## NCU09693, Uncharacterized protein in Neurospora crassa

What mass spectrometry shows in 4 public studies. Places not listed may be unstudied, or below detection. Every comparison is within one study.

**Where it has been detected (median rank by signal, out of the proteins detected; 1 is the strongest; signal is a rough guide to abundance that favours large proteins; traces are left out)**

- conidia — rank 300 of 3600 (1 study)
- mycelium — rank 420 of 3600 (1 study)
- cultured cells — rank 530 of 3200 (2 studies, 390 to 660)

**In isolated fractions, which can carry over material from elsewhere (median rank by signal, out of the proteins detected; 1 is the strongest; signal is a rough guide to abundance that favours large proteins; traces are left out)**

- cultured cells, secretome — rank 6 of 30 (1 study)